Title: LOC100776102 (STI1 domain-containing protein), Glycine max

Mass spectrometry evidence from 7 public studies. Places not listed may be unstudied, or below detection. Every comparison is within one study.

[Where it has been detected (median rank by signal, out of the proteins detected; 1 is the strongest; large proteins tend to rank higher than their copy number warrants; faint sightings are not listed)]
* radicle — #150 of 3100 (1 study)
* seed — #160 of 3500 (1 study)
* root — #330 of 5500 (1 study)
* alternative protein food — #480 of 4300 (1 study)
* tempeh (microbial community with Glycine max) — #270 of 1100 (1 study)
* tofu — #350 of 1300 (1 study)
* leaf — #1000 of 4500 (2 studies, 730 to 1300)

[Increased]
* 50 mM CaCl2 vs water [radicles of germinating soybean seeds]: 1.6x (n=3)